== OPA3, Optic atrophy 3 protein isoform X1, Sus scrofa ==

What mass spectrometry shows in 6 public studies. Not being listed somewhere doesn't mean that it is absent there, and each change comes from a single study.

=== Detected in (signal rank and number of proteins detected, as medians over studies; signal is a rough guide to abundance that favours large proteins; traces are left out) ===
  heart [no. 880 of 2400 (1 study)]
  anterior pituitary cells [no. 2200 of 6400 (1 study)]
  pancreas [no. 3100 of 6900 (1 study)]
  lung [no. 3000 of 6100 (1 study)]
  caudate nucleus [no. 2800 of 5100 (1 study)]
  cerebral cortex [no. 2800 of 4600 (1 study)]
  pancreatic ductal organoids [no. 4100 of 8300 (1 study)]